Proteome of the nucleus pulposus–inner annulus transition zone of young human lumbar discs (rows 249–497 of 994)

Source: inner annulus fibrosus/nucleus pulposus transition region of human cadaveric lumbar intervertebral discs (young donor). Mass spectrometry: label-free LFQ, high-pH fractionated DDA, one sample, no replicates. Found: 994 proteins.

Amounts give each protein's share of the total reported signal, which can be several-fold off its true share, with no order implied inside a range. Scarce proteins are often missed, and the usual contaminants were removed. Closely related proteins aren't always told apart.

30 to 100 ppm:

  ACADVL
  ACAT1
  ACLY
  ACTA1
  ACTBL2
  ACTN2
  ACTN4
  ACTR2
  ADD3
  AHNAK2
  AIFM1
  ALDH9A1
  ALDOC
  ANP32A
  APOE
  ARHGDIA
  ARHGDIB
  ATP5F1A
  ATP6V1E1
  B3GNT7
  BMP3
  C4A
  CA3
  CASQ1
  CCL14
  CD9
  CDK17
  CFD
  CFL1
  CHADL
  CHI3L1
  CHRD
  CHST6
  CHSY3
  CLN5
  CLSTN2
  CNN1
  COL18A1
  COL7A1
  COL8A1
  COL9A2
  COL9A3
  COPA
  CRISPLD1
  CSRP1
  CSRP3
  CTSC
  DBNL
  DDB1
  DDX39B/DDX39A
  DEK
  DKK1
  DSTN
  ECM1
  EEF1D
  EEF1G
  EHD2
  EHD4
  EIF4H
  EIF5
  ENO2
  FABP3
  FABP4
  FBLN2
  FBXO2
  FKBP3
  FSTL1
  GANAB
  GMFB
  GNB2
  GPC1
  GPX3
  GSTP1
  H1-0
  H1-5
  H2AC20/H2AC18/H2AC14/…
  HHIP
  HNRNPUL2
  HSPA2
  HSPB1
  HYAL1
  IGFBP3
  IGKC
  IGLC3/IGLC2/IGLC6
  IGLL5/IGLC1
  ITGBL1
  KRT18
  LAMA5
  LAP3
  LDHB
  LPL
  LTBP4
  MDH1
  MDK
  MFAP2
  MGAT1
  MGP
  MMP3
  MMRN2
  MRC1
  MYH3
  MYL1
  MYL11
  MYL2
  MYOF
  NDNF
  NEB
  NEFL
  OS9
  P4HA1
  PARK7
  PDIA6
  PFKP
  PGAM2
  PIGR
  PKD1
  PKP1
  PLAUR
  PLTP
  PLXDC2
  PPIC
  PRDX2
  PRKDC
  PROS1
  PSAP
  PVR
  PYGB
  PYGL
  RCN1
  RNASE1
  RNASET2
  RPS19
  RPS27A/UBA52/UBB/…
  RPS6
  S100A10
  S100A13
  S100A4
  SAA1
  SCRG1
  SCUBE3
  SEC24C
  SEMA3B
  SERPINE1
  SFRP4
  SLIT3
  SNX17
  SOD1
  SOST
  SPAG9
  SPP1
  SRPX
  TGFB1
  TKT
  TPM1
  TPM2
  TPM3
  UGDH
  VWA1
  XIRP2
  YWHAG

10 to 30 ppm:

  AGRN
  AK1
  AK2
  ANGPTL7
  APOL1
  ARF4
  ATP1A1
  ATP2A1
  ATP5F1B
  B4GAT1
  BIN1
  CAPN3
  CAV1
  CBR1
  CCN3
  CCT5
  CFL2
  CHI3L2
  CHPF
  CHST14
  CPQ
  CPXM2
  CTHRC1
  CYC1
  DAG1
  DCTN2
  DES
  DPP4
  DPYD
  EPB41L2
  ESD
  ESYT1
  F10
  F13A1
  FBN3
  FLNA
  FSTL3
  GDF6
  GDI1
  GDI2
  GNB1
  GOLGA3
  GOLIM4
  HADHA
  HEXA
  HMGB1
  HNRNPA2B1
  HSP90AB1
  HSPA13
  ITM2B
  KNG1
  LGALS1
  LMNB2
  MANBA
  MDH2
  MIA
  MINPP1
  MYH4
  MYL6
  NIBAN2
  NPM1
  OLFML2A
  ORM2
  PA2G4
  PAFAH1B1
  PAM
  PAMR1
  PAPPA
  PAPSS2
  PDCD6IP
  PDIA4
  PLCD1
  RAB6A/RAB6B
  ROCK2
  RPLP2
  RPS9
  RSU1
  SCIN
  SELENOP
  SET/SETSIP
  TAGLN
  TALDO1
  TGM2
  TNFAIP6
  TNNC1
  TOR1B
  TUBB
  UBA1
  VASN